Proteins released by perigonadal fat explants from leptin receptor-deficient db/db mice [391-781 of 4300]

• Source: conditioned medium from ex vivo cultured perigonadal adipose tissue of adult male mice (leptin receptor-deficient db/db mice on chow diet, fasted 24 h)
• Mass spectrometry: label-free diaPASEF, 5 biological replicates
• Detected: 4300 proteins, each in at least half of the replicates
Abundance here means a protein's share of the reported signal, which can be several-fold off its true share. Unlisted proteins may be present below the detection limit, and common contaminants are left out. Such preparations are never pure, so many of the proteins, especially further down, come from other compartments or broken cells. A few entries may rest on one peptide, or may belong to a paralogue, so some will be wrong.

• Lama2: 0.054%, usual location: secreted and extracellular space
• Csad: 0.054%
• Tbca: 0.054%, usual location: cytoplasm and cytoskeleton
• Psmb4: 0.054%, usual location: cytoplasm and nucleus
• Serpinb6: 0.054%, usual location: cytoplasm
• Pcmt1: 0.054%, usual location: cytoplasm and cytosol
• Cmbl: 0.054%, usual location: cytoplasm and cytosol
• Lasp1: 0.054%, usual location: cytoplasm and cell cortex
• Cfi: 0.054%, usual location: secreted and extracellular space
• Arpc3: 0.053%, usual location: cytoplasm and cytoskeleton
• Sumo3: 0.053%, usual location: cytoplasm and nucleus
• Snx5: 0.053%, usual location: endosome and early endosome
• Arf1/Arf3: 0.053%, usual location: Golgi and synapse
• Art3: 0.053%, usual location: cell membrane
• Aldh2: 0.052%, usual location: mitochondrion
• Pygb: 0.052%
• Hibch: 0.052%, usual location: mitochondrion
• Serping1: 0.052%, usual location: secreted
• Pcbp1: 0.052%, usual location: nucleus and cytoplasm
• Lmnb1: 0.052%, usual location: nucleus
• Coro1a: 0.052%, usual location: cytoplasm and cytoskeleton
• Ppp2ca: 0.052%, usual location: cytoplasm and nucleus
• Idi1: 0.052%, usual location: peroxisome
• Acyp1: 0.052%
• Tln1: 0.052%, usual location: cell projection and ruffle membrane
• Ehd1: 0.051%, usual location: recycling endosome membrane and early endosome membrane
• Serpina6: 0.051%, usual location: secreted
• Ca5b: 0.051%, usual location: mitochondrion
• Tubb5: 0.051%, usual location: cytoplasm and cytoskeleton
• Rbm3: 0.051%, usual location: nucleus and cytoplasm
• Fermt2: 0.051%, usual location: cytoplasm and cell cortex
• Gamt: 0.051%, usual location: cell projection and microvillus
• Hrg: 0.051%, usual location: secreted
• Aldh1a1: 0.05%, usual location: cytoplasm and cytosol
• H3-3a/H3-5/H3c1/…: 0.05%, usual location: nucleus and chromosome
• Rps19: 0.05%, usual location: cytoplasm and nucleus
• Fga: 0.05%, usual location: secreted
• Tbcb: 0.05%, usual location: cytoplasm and cytoskeleton
• Gyg1: 0.049%, usual location: cytoplasm and nucleus
• Eif5: 0.049%, usual location: cytoplasm
• Nid2: 0.049%, usual location: secreted and extracellular space
• Actr3: 0.049%, usual location: cytoplasm and cytoskeleton
• S100a11: 0.049%, usual location: cytoplasm and nucleus
• Pdxk: 0.049%, usual location: cytoplasm and cytosol
• Psmb3: 0.049%, usual location: cytoplasm and nucleus
• Dap: 0.048%
• Cst3: 0.048%, usual location: secreted
• Ppib: 0.047%, usual location: endoplasmic reticulum and melanosome
• H2bc12/H2bc14/H2bc3/…: 0.047%, usual location: nucleus and chromosome
• Csf1r: 0.047%, usual location: cell membrane
• Pmm2: 0.047%, usual location: cytoplasm
• Tmod3: 0.047%, usual location: cytoplasm and cytoskeleton
• Ola1: 0.047%, usual location: cytoplasm and nucleus
• Inhca: 0.047%, usual location: secreted
• Rab1b: 0.047%, usual location: cytoplasm and membrane
• Lamb2: 0.047%, usual location: secreted and extracellular space
• Acaa1b: 0.047%, usual location: peroxisome
• Ipo9: 0.047%, usual location: cytoplasm and nucleus
• Gga1: 0.046%, usual location: Golgi and endosome membrane
• Pcbp2: 0.046%, usual location: nucleus and cytoplasm
• Cttn: 0.046%, usual location: cytoplasm and cytoskeleton
• Eno3: 0.046%, usual location: cytoplasm
• Lmna: 0.046%, usual location: nucleus and nucleoplasm
• Tsn: 0.046%, usual location: cytoplasm and nucleus
• Coro1c: 0.045%, usual location: cell membrane and cell projection
• Nt5c: 0.045%, usual location: cytoplasm
• Echs1: 0.045%, usual location: mitochondrion
• Ap1b1: 0.045%, usual location: cytoplasmic vesicle and clathrin-coated vesicle membrane
• Grb2: 0.045%, usual location: nucleus and cytoplasm
• Bcl2l13: 0.045%, usual location: mitochondrion
• Crk: 0.045%, usual location: cytoplasm and cell membrane
• Srm: 0.045%
• Hspa12a: 0.045%, usual location: cytoplasm and nucleus
• Uba1: 0.045%, usual location: cytoplasm and mitochondrion
• Nampt: 0.045%, usual location: nucleus and cytoplasm
• Ech1: 0.045%, usual location: mitochondrion and peroxisome
• Yars1: 0.044%, usual location: cytoplasm and nucleus
• Arhgdib: 0.044%, usual location: cytoplasm and cytosol
• Efhd2: 0.044%, usual location: membrane raft
• Hnrnpc: 0.044%, usual location: nucleus
• Caprin1: 0.044%, usual location: cytoplasm and cytoplasmic ribonucleoprotein granule
• Rmdn1: 0.044%, usual location: cytoplasm and cytoskeleton
• Nucb1: 0.043%, usual location: Golgi and cytoplasm
• Atox1: 0.043%
• Cd300lg: 0.043%, usual location: apical cell membrane and basolateral cell membrane
• Hnrnpdl: 0.043%, usual location: nucleus and cytoplasm
• Elob: 0.043%, usual location: nucleus
• Hspa1a/Hspa1b: 0.043%, usual location: cytoplasm and nucleus
• Usp14: 0.043%, usual location: cytoplasm and cell membrane
• Hspd1: 0.043%, usual location: mitochondrion
• Sars1: 0.043%, usual location: cytoplasm and nucleus
• Hnrnpf: 0.043%, usual location: nucleus and nucleoplasm
• Rps10: 0.043%, usual location: cytoplasm and nucleus
• Psph: 0.042%, usual location: cytoplasm and cytosol
• Mug1: 0.042%, usual location: secreted
• Nsfl1c: 0.042%, usual location: nucleus and Golgi
• Cdc42: 0.042%, usual location: cell membrane and midbody
• Cacybp: 0.042%, usual location: nucleus and cytoplasm
• Ddx39b: 0.042%, usual location: nucleus and cytoplasm
• Dynlrb1: 0.042%, usual location: cytoplasm and cytoskeleton
• Lipe: 0.041%, usual location: cell membrane and membrane
• Csrp1: 0.041%, usual location: nucleus
• Eif4b: 0.041%
• Esyt1: 0.041%, usual location: endoplasmic reticulum and cell membrane
• Rpsa: 0.041%, usual location: cell membrane and cytoplasm
• Rad23a: 0.041%, usual location: nucleus
• Ctnna1: 0.041%, usual location: cytoplasm and cytoskeleton
• Cfh: 0.041%, usual location: secreted
• Hnrnpab: 0.041%, usual location: nucleus and cytoplasm
• Stx7: 0.041%, usual location: early endosome membrane
• Hnrnpa3: 0.04%, usual location: nucleus
• Pakap: 0.04%, usual location: apical cell membrane
• Retn: 0.04%, usual location: secreted
• Arpc2: 0.04%, usual location: cytoplasm and cytoskeleton
• Acat1: 0.04%, usual location: mitochondrion
• Tppp3: 0.039%, usual location: cytoplasm and cytoskeleton
• Txnl1: 0.039%, usual location: cytoplasm and nucleus
• Nit2: 0.039%, usual location: cytoplasm
• Nfu1: 0.039%, usual location: mitochondrion and cytoplasm
• Acss2: 0.039%, usual location: cytoplasm and cytosol
• Npm1: 0.039%, usual location: nucleus and nucleolus
• Hnrnpa1: 0.039%, usual location: nucleus and cytoplasm
• Atp6v1a: 0.039%, usual location: cytoplasm and cytosol
• Rnpep: 0.039%, usual location: secreted
• Ppp2r5a: 0.039%, usual location: cytoplasm and nucleus
• Dpp3: 0.039%, usual location: cytoplasm and cytosol
• Tax1bp3: 0.039%, usual location: cytoplasm and nucleus
• Acat2: 0.039%, usual location: cytoplasm and cytosol
• Map1lc3b: 0.039%, usual location: cytoplasmic vesicle and autophagosome membrane
• Map1a: 0.039%, usual location: cytoplasm and cytoskeleton
• Lzic: 0.038%
• Mycbp: 0.038%, usual location: cytoplasm and nucleus
• Pc: 0.038%, usual location: mitochondrion
• Pak2: 0.038%, usual location: cytoplasm and nucleus
• Dcn: 0.038%, usual location: secreted and extracellular space
• Clic1: 0.038%, usual location: nucleus and cytoplasm
• Hagh: 0.038%, usual location: mitochondrion and cytoplasm
• Isoc1: 0.037%
• Tmpo: 0.037%, usual location: nucleus and chromosome
• Timm13: 0.037%, usual location: mitochondrion
• Serpinb8: 0.037%, usual location: cytoplasm
• Ppm1b: 0.037%, usual location: cytoplasm and cytosol
• Mdp1: 0.037%
• Fdps: 0.037%, usual location: cytoplasm
• Naca: 0.037%, usual location: cytoplasm and nucleus
• Coro1b: 0.037%, usual location: cytoplasm and cytoskeleton
• Lactb2: 0.037%, usual location: mitochondrion
• Aifm1: 0.037%, usual location: mitochondrion and cytoplasm
• Carhsp1: 0.037%, usual location: cytoplasm and p-body
• Actr1a: 0.037%, usual location: cytoplasm and cytoskeleton
• Bcat2: 0.036%, usual location: mitochondrion
• Psmd9: 0.036%
• Prkaca: 0.036%, usual location: cytoplasm and cell membrane
• Ogn: 0.036%, usual location: secreted and extracellular space
• C1qbp: 0.036%, usual location: mitochondrion and nucleus
• Igfbp7: 0.036%, usual location: secreted
• Ppm1a: 0.036%, usual location: nucleus and cytoplasm
• Anxa1: 0.036%, usual location: nucleus and cytoplasm
• Pgls: 0.036%, usual location: cytoplasm
• Sdhb: 0.036%, usual location: mitochondrion
• Apoa2: 0.036%, usual location: secreted
• Nudt7: 0.036%, usual location: peroxisome
• Rps18: 0.035%, usual location: cytoplasm
• Cops8: 0.035%, usual location: cytoplasm and nucleus
• Ina: 0.035%
• Sec23a: 0.035%, usual location: cytoplasmic vesicle and copii-coated vesicle membrane
• Pura: 0.035%, usual location: nucleus
• Eif1: 0.035%, usual location: cytoplasm
• S100a13: 0.035%, usual location: cytoplasm and secreted
• Oxsr1: 0.035%, usual location: cytoplasm
• Eif4h: 0.035%, usual location: cytoplasm and perinuclear region
• Parva: 0.035%, usual location: cell junction and focal adhesion
• Copb1: 0.035%, usual location: cytoplasm and Golgi
• Acta2: 0.035%, usual location: cytoplasm and cytoskeleton
• Stam: 0.035%, usual location: cytoplasm and early endosome membrane
• Plin3: 0.034%, usual location: lipid droplet and endosome membrane
• Ppic: 0.034%, usual location: cytoplasm
• Arhgap1: 0.034%, usual location: cytoplasm
• Gpx4: 0.034%, usual location: mitochondrion and cytoplasm
• Rbbp7: 0.034%, usual location: nucleus
• Esd: 0.034%, usual location: cytoplasm and cytoplasmic vesicle
• Hspa4: 0.034%, usual location: cytoplasm
• Hmgb1: 0.034%, usual location: nucleus and cytoplasm
• Uso1: 0.034%, usual location: cytoplasm and cytosol
• Fkbp3: 0.034%, usual location: nucleus
• Bag3: 0.034%, usual location: nucleus and cytoplasm
• Rps28: 0.034%, usual location: cytoplasm and cytosol
• Ugp2: 0.034%, usual location: cytoplasm
• Gnb1: 0.034%
• Hmox1: 0.033%, usual location: endoplasmic reticulum
• Npepps: 0.033%, usual location: cytoplasm and cytosol
• Ahcy: 0.033%, usual location: cytoplasm and melanosome
• Eif4e: 0.033%, usual location: cytoplasm and p-body
• Mapre1: 0.033%, usual location: cytoplasm and cytoskeleton
• Qdpr: 0.033%
• Cat: 0.033%, usual location: peroxisome
• Msra: 0.033%, usual location: mitochondrion and cytoplasm
• Col18a1: 0.033%, usual location: secreted and extracellular space
• Grhpr: 0.033%
• Plg: 0.033%, usual location: secreted
• Adk: 0.033%, usual location: nucleus and cytoplasm
• Mif: 0.033%, usual location: secreted and cytoplasm
• Gbp2: 0.033%, usual location: cytoplasmic vesicle membrane and Golgi
• Atic: 0.033%, usual location: cytoplasm and cytosol
• Gpx1: 0.033%, usual location: cytoplasm and mitochondrion
• Hk2: 0.033%, usual location: mitochondrion and cytoplasm
• Cfl2: 0.033%, usual location: nucleus and cytoplasm
• Thrsp: 0.033%, usual location: nucleus and cytoplasm
• Copz1: 0.033%, usual location: cytoplasm and Golgi
• Eif3g: 0.032%, usual location: cytoplasm and nucleus
• Mecr: 0.032%, usual location: mitochondrion
• Flnc: 0.032%, usual location: cytoplasm and membrane
• Lap3: 0.032%, usual location: cytoplasm
• Bgn: 0.032%, usual location: secreted and extracellular space
• C1qc: 0.032%, usual location: secreted and cell surface
• RTRAF: 0.031%, usual location: nucleus and cytoplasm
• F2: 0.031%
• Hsd17b4: 0.031%, usual location: peroxisome
• Cnpy2: 0.031%, usual location: endoplasmic reticulum
• Orm2: 0.031%, usual location: secreted
• H2-Q10: 0.031%, usual location: membrane
• Glud1: 0.031%, usual location: mitochondrion and endoplasmic reticulum
• Itpa: 0.031%, usual location: cytoplasm
• Prelp: 0.031%, usual location: secreted and extracellular space
• Psma3: 0.031%, usual location: cytoplasm and nucleus
• Thbs1: 0.031%, usual location: secreted and cell surface
• App: 0.031%, usual location: cell membrane and membrane
• Qsox1: 0.031%, usual location: Golgi and secreted
• Pdcd5: 0.031%
• Ivd: 0.031%, usual location: mitochondrion
• Alg13: 0.031%, usual location: endoplasmic reticulum
• Tgfbi: 0.031%, usual location: secreted and extracellular space
• Dync1h1: 0.031%, usual location: cytoplasm and cytoskeleton
• Otub1: 0.03%, usual location: cytoplasm
• Rpe: 0.03%
• Gatd3: 0.03%, usual location: mitochondrion
• Hnrnpd: 0.03%, usual location: nucleus and cytoplasm
• Sec22b: 0.03%, usual location: endoplasmic reticulum and Golgi
• Ppp1cb: 0.03%, usual location: cytoplasm and nucleus
• Pea15: 0.03%, usual location: cytoplasm
• Map7d1: 0.03%, usual location: cytoplasm and cytoskeleton
• Gorasp2: 0.03%, usual location: Golgi and endoplasmic reticulum
• Eif4g1: 0.03%, usual location: cytoplasm and nucleus
• Dync1i2: 0.03%, usual location: cytoplasm and cytoskeleton
• Erp29: 0.03%, usual location: endoplasmic reticulum and melanosome
• Vps26b: 0.03%, usual location: cytoplasm and membrane
• Hspg2: 0.03%, usual location: secreted and extracellular space
• Cops4: 0.03%, usual location: cytoplasm and nucleus
• Ap2a1: 0.03%, usual location: cell membrane and membrane
• Borcs6: 0.03%, usual location: lysosome
• Oxct1: 0.029%, usual location: mitochondrion
• Czib: 0.029%
• Vps29: 0.029%, usual location: cytoplasm and membrane
• Rps7: 0.029%, usual location: cytoplasm and cytoskeleton
• Cox6b1: 0.029%, usual location: mitochondrion
• Atg3: 0.029%, usual location: cytoplasm
• Alad: 0.029%, usual location: cytoplasm and cytosol
• Cops2: 0.029%, usual location: cytoplasm and nucleus
• Lcn5: 0.029%, usual location: secreted
• Nln: 0.029%, usual location: mitochondrion and cytoplasm
• Xpnpep1: 0.029%, usual location: cytoplasm and cytosol
• Acp6: 0.029%, usual location: mitochondrion
• Rps16: 0.029%, usual location: cytoplasm and nucleus
• Snx1: 0.029%, usual location: endosome membrane and Golgi
• Ap2m1: 0.029%, usual location: cell membrane and membrane
• Mrc2: 0.029%, usual location: membrane
• Cope: 0.029%, usual location: cytoplasm and Golgi
• Rexo2: 0.028%, usual location: mitochondrion and cytoplasm
• Ncald: 0.028%
• Cct8: 0.028%, usual location: cytoplasm and cytoskeleton
• Psmc2: 0.028%, usual location: cytoplasm
• Tubb3: 0.028%, usual location: cytoplasm and cytoskeleton
• Eif1a: 0.028%, usual location: cytoplasm
• Ephx2: 0.028%, usual location: cytoplasm and peroxisome
• Psmd11: 0.028%
• Mapk14: 0.028%, usual location: cytoplasm and nucleus
• Ptges3: 0.028%, usual location: cytoplasm
• Nol3: 0.028%, usual location: cytoplasm and mitochondrion
• Trappc3: 0.028%, usual location: Golgi and endoplasmic reticulum
• Fkbp1a: 0.028%, usual location: cytoplasm and cytosol
• Ca2: 0.028%, usual location: cytoplasm and cell membrane
• Hsp90b1: 0.028%, usual location: endoplasmic reticulum and sarcoplasmic reticulum lumen
• Tars1: 0.028%, usual location: cytoplasm
• Actr2: 0.028%, usual location: cytoplasm and cytoskeleton
• Snx3: 0.028%, usual location: early endosome and cytoplasmic vesicle
• Pycard: 0.028%, usual location: cytoplasm and inflammasome
• Rhoa: 0.028%, usual location: cell membrane and cytoplasm
• Eloc: 0.028%, usual location: nucleus
• Plxna4: 0.028%, usual location: cell membrane
• Rps21: 0.028%, usual location: cytoplasm and cytosol
• Mt2: 0.028%
• Dnpep: 0.027%, usual location: cytoplasm
• Ufd1: 0.027%, usual location: nucleus and cytoplasm
• Gss: 0.027%
• Sucla2: 0.027%, usual location: mitochondrion
• Gk: 0.027%, usual location: mitochondrion and nucleus
• Fkbp5: 0.027%, usual location: cytoplasm and nucleus
• Sparcl1: 0.027%, usual location: secreted and extracellular space
• Hars1: 0.027%, usual location: cytoplasm
• Bphl: 0.027%, usual location: mitochondrion
• Tuba4a: 0.027%, usual location: cytoplasm and cytoskeleton
• Bola1: 0.027%, usual location: mitochondrion
• Tagln: 0.027%, usual location: cytoplasm
• Prkcsh: 0.027%, usual location: endoplasmic reticulum
• Ahcyl2: 0.027%, usual location: cytoplasm and microsome
• Fn1: 0.027%, usual location: secreted and extracellular space
• Cd14: 0.026%, usual location: cell membrane and secreted
• Snd1: 0.026%, usual location: cytoplasm and nucleus
• Sgce: 0.026%, usual location: cell membrane and sarcolemma
• C4b: 0.026%, usual location: secreted and cell surface
• Nars1: 0.026%, usual location: cytoplasm
• Nutf2: 0.026%, usual location: cytoplasm and cytosol
• Scfd1: 0.026%, usual location: cytoplasm and endoplasmic reticulum
• Vat1: 0.026%, usual location: cytoplasm and mitochondrion
• Dynll2: 0.026%, usual location: cytoplasm and cytoskeleton
• Lims1: 0.026%, usual location: cell junction and focal adhesion
• Enoph1: 0.026%, usual location: cytoplasm and nucleus
• Rps9: 0.026%, usual location: cytoplasm and nucleus
• Ddah2: 0.026%, usual location: cytoplasm and mitochondrion
• Eif3a: 0.026%, usual location: cytoplasm and cytoskeleton
• Dmd: 0.026%, usual location: cell membrane and sarcolemma
• Gng12: 0.026%, usual location: cell membrane
• Rps14: 0.026%, usual location: cytoplasm and nucleus
• Atp6v1d: 0.026%, usual location: membrane and cytoplasmic vesicle
• Pccb: 0.026%, usual location: mitochondrion
• Uchl5: 0.026%, usual location: cytoplasm and nucleus
• Psme3: 0.026%, usual location: nucleus and cytoplasm
• Ttc38: 0.026%
• Cd248: 0.026%, usual location: membrane
• Kars1: 0.026%, usual location: cytoplasm and cytosol
• Parvb: 0.026%, usual location: cell junction and focal adhesion
• Apip: 0.026%, usual location: cytoplasm
• Txndc5: 0.025%, usual location: endoplasmic reticulum
• Ccl6: 0.025%, usual location: secreted
• Snx2: 0.025%, usual location: early endosome membrane and cell projection
• Timm8a1/Timm8a2: 0.025%, usual location: mitochondrion
• Picalm: 0.025%, usual location: cell membrane and membrane
• F12: 0.025%, usual location: secreted
• Ahsa1: 0.025%, usual location: cytoplasm and cytosol
• Mcts1: 0.025%, usual location: cytoplasm
• Eprs1: 0.025%, usual location: cytoplasm and cytosol
• L3hypdh: 0.025%
• Pitpnb: 0.025%, usual location: Golgi and endoplasmic reticulum
• Decr1: 0.025%, usual location: mitochondrion
• Ube2i: 0.025%, usual location: nucleus and cytoplasm
• Rap1b: 0.025%, usual location: cell membrane and cytoplasm
• Acsl1: 0.025%, usual location: mitochondrion and peroxisome
• Tom1: 0.025%, usual location: cytoplasm and endosome membrane
• Psma2: 0.025%, usual location: cytoplasm and nucleus
• Rpl5: 0.025%, usual location: cytoplasm and nucleus
• Uap1l1: 0.025%
• Ube2r2: 0.025%
• Ap2s1: 0.025%, usual location: cell membrane and membrane
• Bcap31: 0.025%, usual location: endoplasmic reticulum
• Lpl: 0.025%, usual location: cell membrane and secreted
• Erh: 0.025%, usual location: nucleus
• Bax: 0.025%, usual location: mitochondrion and cytoplasm
• Aoc3: 0.024%, usual location: cell membrane
• Cops5: 0.024%, usual location: cytoplasm and cytosol
• Rida: 0.024%, usual location: cytoplasm and nucleus
• Cep170: 0.024%, usual location: cytoplasm and cytoskeleton
• Nit1: 0.024%, usual location: mitochondrion and cytoplasm
• Septin7: 0.024%, usual location: cytoplasm and chromosome
• Snx6: 0.024%, usual location: early endosome membrane and cytoplasmic vesicle
• Col1a2: 0.024%, usual location: secreted and extracellular space
• Psmd7: 0.024%
• Prnp: 0.024%, usual location: cell membrane and Golgi
• Kctd12: 0.024%, usual location: presynaptic cell membrane and postsynaptic cell membrane
• Pcbd1: 0.024%, usual location: cytoplasm and nucleus
• Etfb: 0.024%, usual location: mitochondrion
• Tmsb4x: 0.024%, usual location: cytoplasm and cytoskeleton
• Rpl7: 0.024%, usual location: cytoplasm
• Arpc1b: 0.024%, usual location: cytoplasm and cytoskeleton
• Ndufab1: 0.024%, usual location: mitochondrion
• Samhd1: 0.024%, usual location: nucleus and chromosome
• Serpind1: 0.024%
• Cryl1: 0.024%, usual location: cytoplasm
• Acaca: 0.024%, usual location: cytoplasm and cytosol
• Atl3: 0.024%, usual location: endoplasmic reticulum
• H1-2: 0.024%, usual location: nucleus and chromosome
• Fgg: 0.024%, usual location: secreted
• Acot9: 0.024%, usual location: mitochondrion
• Hnrnph1: 0.024%, usual location: nucleus and nucleoplasm
• Myh9: 0.024%, usual location: cytoplasm and cytoskeleton
• Rac1: 0.024%, usual location: cell membrane and melanosome
• Hsd17b10: 0.023%, usual location: mitochondrion
• Mapk3: 0.023%, usual location: cytoplasm and nucleus
• Mmut: 0.023%, usual location: mitochondrion and cytoplasm
• Ykt6: 0.023%, usual location: cytoplasm and cytosol
• Pltp: 0.023%, usual location: secreted and nucleus
• Lep: 0.023%, usual location: secreted